## Sus scrofa serpin A3-8 (XP_020955329)

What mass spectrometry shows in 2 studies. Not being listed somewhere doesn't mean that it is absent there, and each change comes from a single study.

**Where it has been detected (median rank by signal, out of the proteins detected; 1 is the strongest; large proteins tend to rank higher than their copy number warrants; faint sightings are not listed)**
- adenohypophysis	#900 of 2600 (1 study)
- liver	#790 of 1500 (1 study)

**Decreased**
- adenohypophysis of 6-month-old pigs | GHR knockout vs wild type | 3.3-fold (n=4)